## PCCA (Uncharacterized protein) in Cavia porcellus

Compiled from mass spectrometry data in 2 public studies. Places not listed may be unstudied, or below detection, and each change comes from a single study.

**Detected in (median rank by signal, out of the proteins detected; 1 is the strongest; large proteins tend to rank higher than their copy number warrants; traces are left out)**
- choroid	rank 1100 of 6700 (1 study)
- sclera	rank 1400 of 6100 (1 study)
- retina	rank 1600 of 6600 (1 study)
- cochlea	rank 850 of 1300 (1 study)